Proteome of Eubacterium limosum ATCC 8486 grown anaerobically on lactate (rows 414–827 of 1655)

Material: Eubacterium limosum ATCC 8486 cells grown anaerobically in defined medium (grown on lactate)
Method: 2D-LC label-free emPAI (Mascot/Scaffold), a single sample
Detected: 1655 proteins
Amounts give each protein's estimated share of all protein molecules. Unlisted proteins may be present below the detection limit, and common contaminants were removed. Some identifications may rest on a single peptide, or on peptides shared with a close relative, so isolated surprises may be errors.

WP_038352681.1 ([FeFe] hydrogenase H-cluster radical SAM maturase HydG): 110 ppm; WP_038351328.1 (aminopeptidase): 110 ppm; WP_038352630.1 (dihydroxyacetone kinase): 110 ppm; WP_013381008.1 (uracil phosphoribosyltransferase): 110 ppm; WP_038350688.1 (hypothetical protein): 110 ppm; WP_038352257.1 (hypothetical protein): 110 ppm; WP_038350965.1 (pyridine nucleotide-disulfide oxidoreductase): 110 ppm; WP_038353563.1 (dihydrodipicolinate reductase): 110 ppm.
WP_038351996.1 (hypothetical protein): 110 ppm; WP_038352473.1 (hydrolase): 110 ppm; WP_013380496.1 (V-type ATP synthase subunit D): 110 ppm; WP_038353378.1 (pyrroline-5-carboxylate reductase): 110 ppm; WP_038354128.1 (aspartyl/glutamyl-tRNA amidotransferase subunit B): 110 ppm; WP_038352422.1 (ribonucleoside-diphosphate reductase): 110 ppm; WP_038351061.1 (FAD/NAD(P)-binding oxidoreductase): 110 ppm; WP_038351075.1 (triose-phosphate isomerase): 110 ppm.
WP_038353885.1 (tryptophan synthase subunit alpha): 110 ppm; WP_038351486.1 (ATP synthase subunit A): 110 ppm; WP_013380493.1 (V-type ATP synthase subunit F): 110 ppm; WP_038352707.1 (hypothetical protein): 110 ppm; WP_038352466.1 (RNA polymerase sigma factor RpoD): 110 ppm; WP_038350751.1 (UDP-N-acetylenolpyruvoylglucosamine reductase): 110 ppm; WP_038351329.1 (electron transporter RnfC): 110 ppm; WP_038351266.1 (dihydroxy-acid dehydratase): 110 ppm.
WP_038352031.1 (transaldolase): 110 ppm; WP_038353007.1 (thiol reductase thioredoxin): 100 ppm; WP_038352919.1 (4Fe-4S ferredoxin): 100 ppm; WP_038351631.1 (threonine--tRNA ligase): 100 ppm; WP_038351511.1 (amino acid-binding protein): 100 ppm; WP_038352993.1 (hypothetical protein): 100 ppm; WP_038351671.1 (TSCPD domain-containing protein): 100 ppm; WP_038351634.1 (phenylalanine--tRNA ligase subunit beta): 100 ppm.
WP_013382279.1 (50S ribosomal protein L16): 100 ppm; WP_038351149.1 (ABC transporter permease): 100 ppm; WP_038352795.1 (thioredoxin-disulfide reductase): 100 ppm; WP_038350717.1 (adenylosuccinate lyase): 100 ppm; WP_038352210.1 (xanthine phosphoribosyltransferase): 99 ppm; WP_038353427.1 (CRISPR-associated protein): 99 ppm; WP_013379436.1 (GMP synthase (glutamine-hydrolyzing)): 99 ppm; WP_038351447.1 (NimC/NimA family protein): 99 ppm.
WP_038352517.1 (histidine kinase): 98 ppm; WP_052237041.1 (hypothetical protein): 98 ppm; WP_038350962.1 (exodeoxyribonuclease III): 98 ppm; WP_038352608.1 (peptidase M16): 98 ppm; WP_038351022.1 (1-(5-phosphoribosyl)-5-amino-4-imidazole-carboxylate carboxylase): 96 ppm; WP_038351433.1 (translation initiation factor IF-2): 96 ppm; WP_038351387.1 (arylesterase): 96 ppm; WP_038354129.1 (aspartyl/glutamyl-tRNA amidotransferase subunit A): 95 ppm.
WP_038354170.1 (hypothetical protein): 95 ppm; WP_038353882.1 (malate dehydrogenase): 95 ppm; WP_013382250.1 (30S ribosomal protein S9): 95 ppm; WP_038351633.1 (phenylalanine--tRNA ligase subunit alpha): 95 ppm; WP_052237353.1 (cell division protein FtsH): 95 ppm; WP_052237340.1 (UDP-N-acetylmuramate--L-alanine ligase): 95 ppm; WP_038353297.1 (molecular chaperone Hsp33): 94 ppm; WP_038353883.1 (hypothetical protein): 94 ppm.
WP_038352881.1 (transcription termination/antitermination protein NusG): 94 ppm; WP_038351655.1 (bifunctional ornithine acetyltransferase/N-acetylglutamate synthase): 94 ppm; WP_013381051.1 (TetR family transcriptional regulator): 94 ppm; WP_038351602.1 (dethiobiotin synthase): 94 ppm; WP_038352051.1 (nicotinate-nucleotide--dimethylbenzimidazole phosphoribosyltransferase): 93 ppm; WP_038352202.1 (CopG family transcriptional regulator): 93 ppm; WP_013379511.1 (phosphoribosylformylglycinamidine cyclo-ligase): 93 ppm; WP_038353656.1 (carbamoyl-phosphate synthase small subunit): 92 ppm.
WP_038351859.1 (ubiquinone biosynthesis protein COQ7): 92 ppm; WP_038352271.1 (5'-methylthioadenosine phosphorylase): 92 ppm; WP_038351858.1 (bacteriocin): 92 ppm; WP_038353682.1 (deoxyribose-phosphate aldolase): 92 ppm; WP_038352642.1 (guanylate kinase): 92 ppm; WP_038353924.1 (beta-ketoacyl-[acyl-carrier-protein] synthase II): 92 ppm; WP_038351405.1 (diaminopimelate decarboxylase): 92 ppm; WP_013381794.1 (ABC transporter ATP-binding protein): 91 ppm.
WP_038353690.1 (hypothetical protein): 91 ppm; WP_081571095.1 (short-chain dehydrogenase): 91 ppm; ramQ (Corrinoid activation enzyme RamQ): 91 ppm; WP_038352893.1 (ferredoxin): 90 ppm; WP_038350687.1 (aminoacyl-histidine dipeptidase): 90 ppm; WP_038352808.1 (Asp23/Gls24 family envelope stress response protein): 90 ppm; WP_013382318.1 (propanediol utilization: polyhedral bodies pduT): 90 ppm; WP_038351104.1 (fatty acid-binding protein DegV): 90 ppm.
WP_038353456.1 (hypothetical protein): 90 ppm; WP_038353691.1 (hypothetical protein): 90 ppm; WP_038352605.1 (transcriptional repressor): 90 ppm; WP_013379147.1 (DNA-directed RNA polymerase sigma-70 factor): 89 ppm; WP_013380838.1 (hypothetical protein): 89 ppm; WP_038351389.1 (iron hydrogenase): 89 ppm; WP_052237051.1 (hypothetical protein): 88 ppm; WP_038353723.1 (2-isopropylmalate synthase): 88 ppm.
WP_038351973.1 (dihydrolipoyl dehydrogenase): 88 ppm; WP_038350680.1 (threonine synthase): 88 ppm; WP_038352474.1 (aspartate carbamoyltransferase): 88 ppm; WP_038354041.1 (hypothetical protein): 88 ppm; WP_038350736.1 (hypothetical protein): 87 ppm; WP_038354131.1 (alcohol dehydrogenase): 87 ppm; WP_038353148.1 (hypothetical protein): 87 ppm; WP_038352899.1 (peptide chain release factor 1): 87 ppm.
WP_013382267.1 (50S ribosomal protein L15): 87 ppm; WP_013379507.1 (5-(carboxyamino)imidazole ribonucleotide mutase): 87 ppm; WP_038351202.1 (glycerol kinase): 87 ppm; WP_052237322.1 (hypothetical protein): 86 ppm; WP_038353052.1 (peptidase): 86 ppm; WP_038353265.1 (ABC transporter ATP-binding protein): 86 ppm; WP_013381453.1 (tRNA 2-thiouridine(34) synthase MnmA): 86 ppm; WP_038353036.1 (bifunctional N-acetylglucosamine-1-phosphate uridyltransferase/glucosamine-1-phosphate acetyltransferase): 86 ppm.
WP_038353927.1 (2-nitropropane dioxygenase): 86 ppm; WP_038353655.1 (carbamoyl phosphate synthase large subunit): 86 ppm; WP_038351492.1 (UDP-glucose 6-dehydrogenase): 85 ppm; WP_038353536.1 (hypothetical protein): 85 ppm; WP_081571116.1 (hypothetical protein): 85 ppm; WP_052237335.1 (hypothetical protein): 85 ppm; WP_038353305.1 (chromosome partitioning protein ParB): 85 ppm; WP_038353030.1 (RNA-binding protein S4): 85 ppm.
WP_038353072.1 (glucose-1-phosphate thymidylyltransferase): 85 ppm; WP_038352415.1 (Nif3-like dinuclear metal center hexameric protein): 84 ppm; WP_013380782.1 (transcription termination/antitermination protein NusA): 84 ppm; WP_038352671.1 (dihydropteroate synthase): 84 ppm; WP_038351397.1 (UDP-N-acetylmuramoyl-L-alanine--D-glutamate ligase): 84 ppm; WP_038352222.1 (phosphocarrier protein HPr): 83 ppm; WP_038350926.1 (Asp23/Gls24 family envelope stress response protein): 83 ppm; WP_013382423.1 (30S ribosomal protein S12): 83 ppm.
WP_038351460.1 (selenium-dependent xanthine dehydrogenase): 83 ppm; WP_013379825.1 (hypothetical protein): 83 ppm; WP_038353875.1 (RNA-binding protein): 83 ppm; WP_038353876.1: 83 ppm; WP_038352840.1 (penicillin-binding protein): 83 ppm; WP_038350827.1 (chorismate synthase): 83 ppm; WP_038352030.1 (molecular chaperone HtpG): 82 ppm; WP_038352818.1 (aspartate--tRNA ligase): 82 ppm.
WP_038352885.1 (hypothetical protein): 81 ppm; WP_038353913.1 (anthranilate phosphoribosyltransferase): 81 ppm; WP_038354037.1 (redox-sensing transcriptional repressor Rex): 81 ppm; WP_038353926.1 (malonyl CoA-acyl carrier protein transacylase): 81 ppm; WP_013380547.1 (citrate synthase): 81 ppm; WP_013380741.1 (hypothetical protein): 81 ppm; WP_038352880.1 (50S ribosomal protein L11): 80 ppm; WP_038350849.1 (lysophospholipase): 80 ppm.
WP_013382369.1 (TIGR00266 family protein): 80 ppm; WP_038352561.1 (aldehyde dehydrogenase): 80 ppm; WP_038353542.1 (flavin reductase): 80 ppm; WP_038350990.1 (glutamine-fructose-6-phosphate transaminase (isomerizing)): 80 ppm; WP_038353225.1 (iron ABC transporter ATP-binding protein): 80 ppm; WP_038350712.1 (dipeptide epimerase): 80 ppm; WP_052237064.1 (hypothetical protein): 80 ppm; WP_038353921.1 (MacB-like periplasmic core domain protein): 80 ppm.
WP_038351445.1 (NAD(P)-dependent oxidoreductase): 80 ppm; WP_038351338.1 (tRNA 4-thiouridine(8) synthase ThiI): 79 ppm; mtqC (Quaternary-amine-specific corrinoid protein): 79 ppm; WP_038353891.1 (anthranilate synthase component I): 79 ppm; WP_038351487.1 (ATP synthase subunit B): 79 ppm; WP_038353521.1 (2-hydroxyacid dehydrogenase): 79 ppm; WP_013381443.1 (homoserine kinase): 79 ppm; WP_052237339.1 (3-dehydroquinate synthase): 79 ppm.
WP_013378701.1 (ATP phosphoribosyltransferase): 79 ppm; WP_038351513.1 (glutamine--tRNA ligase): 78 ppm; WP_038352229.1 (2-oxoacid ferredoxin oxidoreductase): 78 ppm; WP_038350826.1 (chorismate mutase): 78 ppm; WP_013380490.1 (V-type ATP synthase subunit K): 78 ppm; WP_038353228.1 (ECF transporter S component): 78 ppm; WP_013382825.1 (single-stranded DNA-binding protein): 77 ppm; WP_038352910.1 (anaerobic ribonucleoside triphosphate reductase): 77 ppm.
WP_052237452.1 (phosphoenolpyruvate synthase regulatory protein): 77 ppm; WP_052237026.1 (hypothetical protein): 76 ppm; WP_038351363.1 (serine acetyltransferase): 76 ppm; WP_038352421.1 (hypothetical protein): 76 ppm; WP_038353579.1 (MOSC domain-containing protein): 75 ppm; WP_038353923.1 (beta-hydroxyacyl-ACP dehydratase): 75 ppm; WP_052237368.1 (thiol reductase thioredoxin): 75 ppm; WP_038351974.1 (hypothetical protein): 75 ppm.
WP_038351343.1 (peptidase): 74 ppm; WP_038353678.1 (carbohydrate kinase): 74 ppm; WP_038353970.1 (hypothetical protein): 74 ppm; WP_052237062.1 (phosphoglycolate phosphatase): 74 ppm; WP_038353884.1 (hypothetical protein): 74 ppm; WP_038353998.1 (amino acid ABC transporter ATPase): 74 ppm; WP_038353886.1 (tryptophan synthase subunit beta): 74 ppm; WP_013382418.1 (GntR family transcriptional regulator): 73 ppm.
WP_038353872.1 (GTP-binding protein YchF): 73 ppm; WP_013379001.1 (preprotein translocase subunit SecG): 73 ppm; WP_081571153.1 (MBL fold metallo-hydrolase): 72 ppm; WP_038352832.1 (glutamate--tRNA ligase): 72 ppm; WP_038351623.1 (sulfite reductase subunit C): 71 ppm; WP_038353056.1 (hypothetical protein): 71 ppm; WP_038350813.1 (bifunctional folylpolyglutamate synthase/dihydrofolate synthase): 71 ppm; WP_038350957.1 (aldolase): 71 ppm.
WP_038352921.1 (preprotein translocase subunit SecA): 70 ppm; WP_052237373.1 (pyridoxal 5'-phosphate synthase glutaminase subunit PdxT): 70 ppm; WP_038353422.1 (3-deoxy-7-phosphoheptulonate synthase): 70 ppm; WP_038351598.1 (GNAT family N-acetyltransferase): 70 ppm; WP_038352774.1 (hypothetical protein): 69 ppm; WP_081571152.1 (endopeptidase La): 69 ppm; WP_038353438.1 (peptidase S1): 69 ppm; WP_038350630.1 (xylulokinase): 69 ppm.
WP_038351881.1 (imidazole glycerol phosphate synthase subunit HisH): 69 ppm; WP_038353797.1 (hydrogenase): 69 ppm; WP_038351262.1 (endonuclease VII): 69 ppm; WP_013380811.1 (cytidylate kinase): 69 ppm; WP_052237377.1 (hypothetical protein): 68 ppm; WP_038352208.1 (tryptophan--tRNA ligase): 68 ppm; WP_038352639.1 (methionyl-tRNA formyltransferase): 68 ppm; WP_038352540.1 (23S rRNA (guanosine(2251)-2'-O)-methyltransferase RlmB): 68 ppm.
WP_038353922.1 (peptide ABC transporter ATP-binding protein): 67 ppm; WP_038350656.1 (peptidase): 67 ppm; WP_038353864.1 (catabolite control protein A): 67 ppm; WP_038352478.1 (dihydroorotate dehydrogenase): 67 ppm; WP_038351481.1 (molybdate ABC transporter substrate-binding protein): 67 ppm; WP_038353046.1 (ADP-ribose pyrophosphatase): 67 ppm; WP_038353317.1 (DNA gyrase subunit A): 67 ppm; WP_038351148.1 (gamma-glutamyl-phosphate reductase): 66 ppm.
WP_038353936.1 (alcohol dehydrogenase): 66 ppm; WP_013380723.1 (hypothetical protein): 66 ppm; WP_038352194.1 (serine/threonine protein phosphatase): 66 ppm; WP_038351682.1 (hypothetical protein): 66 ppm; WP_038352995.1 (alanine--tRNA ligase): 66 ppm; WP_052237108.1 (electron transporter RnfB): 66 ppm; WP_038350829.1 (3-dehydroquinate synthase): 66 ppm; WP_038351651.1 (MFS transporter): 65 ppm.
WP_081571045.1 (hypothetical protein): 65 ppm; WP_038352792.1 (glycerol dehydrogenase): 65 ppm; WP_081571279.1 (hypothetical protein): 65 ppm; WP_038354232.1 (aminopeptidase): 65 ppm; WP_038352717.1 (hypothetical protein): 65 ppm; WP_038352803.1 (farnesyl-diphosphate synthase): 64 ppm; WP_038351740.1 (hypothetical protein): 64 ppm; WP_038352635.1 (serine/threonine protein phosphatase): 64 ppm.
WP_081571148.1 (HPr(Ser) kinase/phosphatase): 64 ppm; WP_013381601.1 (peptide deformylase): 64 ppm; WP_038353222.1 (ABC transporter ATP-binding protein): 64 ppm; WP_038350923.1 (lactate utilization protein): 64 ppm; WP_038351432.1 (nucleic acid-binding protein): 64 ppm; WP_038352625.1 (RNA-binding protein): 64 ppm; WP_038351049.1 (ABC transporter ATP-binding protein): 64 ppm; WP_038353062.1 (hypothetical protein): 64 ppm.
WP_038352754.1 (hypothetical protein): 63 ppm; WP_038352252.1 (precorrin-4 C(11)-methyltransferase): 63 ppm; WP_052237371.1 (methionine--tRNA ligase): 63 ppm; WP_038352262.1 (precorrin-2 C(20)-methyltransferase): 63 ppm; WP_038354013.1 (valine--tRNA ligase): 63 ppm; WP_038352999.1 (cysteine desulfurase NifS): 63 ppm; WP_038352659.1 (thiamine phosphate synthase): 62 ppm; WP_038353526.1 (ribulokinase): 62 ppm.
WP_038353096.1 (acetolactate synthase, large subunit, biosynthetic type): 62 ppm; WP_038352254.1 (delta-aminolevulinic acid dehydratase): 62 ppm; WP_013381058.1 (hypothetical protein): 62 ppm; WP_038352927.1 (Holliday junction branch migration protein RuvA): 61 ppm; WP_013381533.1 (aspartate kinase): 61 ppm; WP_038353890.1 (glutamine amidotransferase): 61 ppm; WP_013380523.1 (50S ribosomal protein L35): 61 ppm; WP_038352615.1 (hypothetical protein): 61 ppm.
WP_038351662.1 (hypothetical protein): 61 ppm; WP_013381181.1 (hypothetical protein): 60 ppm; WP_038350785.1 (ribonuclease Y): 60 ppm; WP_038352816.1 (alpha/beta hydrolase): 60 ppm; WP_038354226.1 (signal recognition particle-docking protein FtsY): 60 ppm; WP_038352476.1 (orotidine 5'-phosphate decarboxylase): 60 ppm; WP_038354224.1 (signal recognition particle protein): 60 ppm; WP_038351102.1 (cobalamin-binding protein): 59 ppm.
WP_038351899.1 (hydrogenase): 59 ppm; WP_038350679.1 (homoserine dehydrogenase): 59 ppm; WP_038351462.1 (putative selenate reductase subunit YgfK): 59 ppm; WP_038351048.1 (ABC transporter ATP-binding protein): 59 ppm; WP_038351256.1 (NAD-dependent protein deacylase): 59 ppm; WP_038353637.1 (hypothetical protein): 59 ppm; WP_038352103.1 (hypothetical protein): 59 ppm; WP_038351339.1 (hypothetical protein): 59 ppm.
WP_038353054.1 (amino acid ABC transporter permease): 59 ppm; WP_038352634.1 (serine/threonine protein kinase): 58 ppm; WP_052237262.1 (prepilin-type cleavage/methylation domain-containing protein): 58 ppm; WP_038352270.1 (S-methyl-5-thioribose-1-phosphate isomerase): 58 ppm; WP_038351901.1 ((4Fe-4S)-binding protein): 58 ppm; WP_038352120.1 (hypothetical protein): 58 ppm; WP_052237013.1 (hypothetical protein): 58 ppm; WP_038353316.1 (DNA gyrase subunit B): 58 ppm.
WP_038350828.1 (3-phosphoshikimate 1-carboxyvinyltransferase): 58 ppm; WP_038353047.1 (desulfoferrodoxin): 57 ppm; WP_038352481.1 (glutamine amidotransferase): 57 ppm; WP_038351334.1 (hypothetical protein): 57 ppm; WP_038351551.1 (pyridoxal kinase): 57 ppm; WP_013378671.1 (microcompartment protein EutL): 57 ppm; WP_038351315.1 (YebC/PmpR family DNA-binding transcriptional regulator): 57 ppm; WP_013381240.1 (BMC domain-containing protein): 57 ppm.
WP_038352884.1 (oxidoreductase): 57 ppm; WP_038353082.1 (starch synthase): 56 ppm; WP_038353182.1 (phenylacetate--CoA ligase): 56 ppm; WP_038353180.1 (hypothetical protein): 56 ppm; WP_013379175.1 (anti-sigma regulatory factor): 56 ppm; WP_038351874.1 (16S rRNA (adenine(1518)-N(6)/adenine(1519)-N(6))-dimethyltransferase): 56 ppm; WP_052237345.1 (hypothetical protein): 56 ppm; WP_038352258.1 (phenylacetate--CoA ligase): 55 ppm.
WP_038354186.1 (ATP-dependent chaperone ClpB): 55 ppm; WP_013378808.1 (GntR family transcriptional regulator): 55 ppm; WP_038352917.1 (homocysteine methyltransferase): 55 ppm; WP_038351622.1 (anaerobic sulfite reductase subunit B): 55 ppm; WP_038351975.1 (alpha-ketoacid dehydrogenase subunit beta): 55 ppm; WP_038352524.1 (hypothetical protein): 55 ppm; WP_081571361.1 (glutathione ABC transporter permease GsiC): 55 ppm; WP_038351251.1 (exopolyphosphatase): 55 ppm.
WP_038354166.1 (hypothetical protein): 55 ppm; WP_038352703.1 (DNA-binding response regulator): 55 ppm; WP_038350863.1 (3-dehydroquinase): 54 ppm; WP_038353932.1 (acetyl-CoA carboxylase biotin carboxylase subunit): 54 ppm; WP_038352351.1 (macrolide ABC transporter ATP-binding protein): 54 ppm; WP_038352610.1 (serine hydroxymethyltransferase): 54 ppm; WP_038353024.1 (type III pantothenate kinase): 54 ppm; WP_038353005.1 (peptide deformylase): 54 ppm.
WP_038350748.1 (hypothetical protein): 54 ppm; WP_038354229.1 (phosphate acyltransferase): 54 ppm; WP_038351512.1 (phenylacetate--CoA ligase): 54 ppm; WP_038353454.1 (PTS sorbitol transporter subunit IIB): 54 ppm; WP_038351404.1 (NUDIX domain-containing protein): 54 ppm; WP_038353312.1 (chromosomal replication initiation protein DnaA): 54 ppm; WP_013378882.1 (hypothetical protein): 53 ppm; WP_038351860.1 (membrane protein): 53 ppm.
WP_038353428.1 (type I-B CRISPR-associated protein Cas5): 53 ppm; WP_052237278.1 (amidohydrolase): 53 ppm; WP_038351417.1 (DNA topoisomerase I): 53 ppm; WP_013381039.1 (citramalate synthase): 53 ppm; WP_038351225.1: 53 ppm; WP_038351335.1 (hypothetical protein): 53 ppm; WP_038351688.1 (secondary thiamine-phosphate synthase enzyme): 52 ppm; WP_038351311.1 (molybdenum cofactor biosynthesis protein): 52 ppm.
WP_038354127.1 (ribonuclease PH): 52 ppm; WP_038351490.1 (NAD-dependent epimerase): 52 ppm; WP_038353528.1 (glycerol-1-phosphate dehydrogenase): 52 ppm; WP_038351361.1 (ABC transporter ATP-binding protein): 52 ppm; WP_038351391.1 (PFL family protein): 51 ppm; WP_038353901.1 (hypothetical protein): 51 ppm; WP_081571245.1 (acyl-CoA dehydrogenase): 51 ppm; WP_013378507.1 (UDP-N-acetylglucosamine 1-carboxyvinyltransferase): 51 ppm.
WP_038352589.1 (aspartate kinase): 51 ppm; WP_038352755.1 (peroxiredoxin): 51 ppm; WP_038353067.1 (UDP-glucose 6-dehydrogenase): 51 ppm; WP_052237042.1 (hypothetical protein): 51 ppm; WP_038353571.1 (carbohydrate kinase): 51 ppm; WP_038350950.1 (gamma carbonic anhydrase family protein): 51 ppm; WP_038352250.1 (precorrin-3B C(17)-methyltransferase): 50 ppm; WP_038352776.1 (VWA domain-containing protein): 50 ppm.
WP_038350666.1 (capsular biosynthesis protein): 50 ppm; WP_038352569.1 (hypothetical protein): 50 ppm; WP_038350884.1 (fatty acid-binding protein DegV): 50 ppm; WP_013379431.1 (pyruvate dehydrogenase E1 subunit alpha): 50 ppm; WP_038350650.1: 50 ppm; WP_038354262.1 (translation initiation factor IF-1): 50 ppm; WP_038350971.1 (RNA-binding transcriptional accessory protein): 50 ppm; WP_038352191.1 (AraC family transcriptional regulator): 49 ppm.
WP_038353008.1 (pyridine nucleotide-disulfide oxidoreductase): 49 ppm; WP_081571127.1 (flavoprotein): 49 ppm; WP_038352494.1 (threonylcarbamoyl-AMP synthase): 49 ppm; WP_038353572.1 (hypothetical protein): 49 ppm; WP_038352409.1 (cyclase): 49 ppm; WP_038353017.1 (acyl-CoA dehydrogenase): 49 ppm; WP_038352052.1 (methyltransferase): 49 ppm; WP_038353292.1 (FAD-dependent oxidoreductase): 49 ppm.
WP_038351643.1 (hypothetical protein): 48 ppm; WP_052237036.1 (hypothetical protein): 48 ppm; WP_038353726.1 (translational GTPase TypA): 48 ppm; WP_038350714.1 (ABC transporter ATP-binding protein): 48 ppm; WP_038353916.1 (ribosome biogenesis GTPase Der): 48 ppm; WP_038352054.1 (B12-binding domain-containing radical SAM protein): 48 ppm; WP_038351618.1 (hypothetical protein): 48 ppm; WP_038353188.1 (butanol dehydrogenase): 47 ppm.
WP_038354126.1 (non-canonical purine NTP pyrophosphatase): 47 ppm; WP_013379244.1 (histidine triad nucleotide-binding protein): 47 ppm; WP_038351332.1 (ABC transporter ATP-binding protein): 47 ppm; WP_052237021.1 (antiterminator): 47 ppm; WP_038351621.1 (anaerobic sulfite reductase subunit A): 47 ppm; WP_038352583.1 (hypothetical protein): 47 ppm; WP_038352192.1 (Fe-S cluster protein): 47 ppm; WP_038353681.1 (deoxyribose-phosphate aldolase): 47 ppm.
WP_081571243.1 (16S rRNA processing protein RimM): 46 ppm; WP_038353314.1 (RNA-binding protein): 46 ppm; WP_038354187.1 (hypothetical protein): 46 ppm; WP_038352772.1 (M18 family aminopeptidase): 46 ppm; WP_038350746.1 (maltodextrin phosphorylase): 46 ppm; WP_038352867.1 (hypothetical protein): 46 ppm; WP_038351021.1 (TIGR00299 family protein): 46 ppm; WP_013382809.1 (transcriptional regulator): 46 ppm.
WP_013379420.1 (DNA-binding transcriptional regulator): 45 ppm; WP_052237231.1 (cobalt-precorrin-5B (C(1))-methyltransferase): 45 ppm; WP_038353699.1 (hypothetical protein): 45 ppm; WP_038350838.1 (hypothetical protein): 45 ppm; WP_038352682.1 ([FeFe] hydrogenase H-cluster maturation GTPase HydF): 45 ppm; WP_038352831.1 (protein translocase subunit SecD): 45 ppm; WP_038353452.1 (haloacid dehalogenase): 45 ppm; WP_038353068.1 (glycosyl transferase family 2): 45 ppm.
WP_052237180.1 (hypothetical protein): 44 ppm; WP_013381142.1 (lactoylglutathione lyase): 44 ppm; WP_013378867.1 (dihydrofolate reductase): 44 ppm; WP_081571110.1 (B12 lower ligand biosynthesis radical SAM protein BzaD): 44 ppm; WP_038354277.1 (hypothetical protein): 44 ppm; WP_038352452.1 (hydroxylamine reductase): 44 ppm; WP_038351925.1 (hypothetical protein): 44 ppm; WP_038352666.1 (hypothetical protein): 44 ppm.
WP_013379273.1 (DNA helicase PcrA): 44 ppm; WP_038350672.1 (hypothetical protein): 44 ppm; WP_038352009.1 (glycerol kinase): 44 ppm; WP_013379665.1 (GTP pyrophosphokinase): 43 ppm; WP_038353534.1 (RNase III inhibitor): 43 ppm; WP_038353889.1 (anthranilate phosphoribosyltransferase): 43 ppm; WP_038352381.1 (nitroreductase): 43 ppm; WP_038353569.1 (glycerol-3-phosphate dehydrogenase): 43 ppm.
WP_038352909.1 (hypothetical protein): 43 ppm; WP_038351085.1 (prevent-host-death protein): 43 ppm; WP_013381057.1 (iron transporter FeoA): 43 ppm; WP_013381582.1 (acetolactate synthase small subunit): 43 ppm; WP_052237223.1 (hypothetical protein): 42 ppm; WP_038351434.1 (ribosome-binding factor A): 42 ppm; WP_038352034.1 (type I glutamate--ammonia ligase): 42 ppm; WP_038354132.1 (hypothetical protein): 42 ppm.
WP_052237304.1 (hypothetical protein): 42 ppm; WP_038354174.1 (glyoxalase/bleomycin resistance/dioxygenase family protein): 42 ppm; WP_052237158.1 (hypothetical protein): 42 ppm; WP_038353306.1 (16S rRNA methyltransferase G): 42 ppm; WP_013378595.1 (arsenical resistance operon transcriptional repressor ArsD): 41 ppm; WP_013380155.1 (glucitol operon repressor): 41 ppm.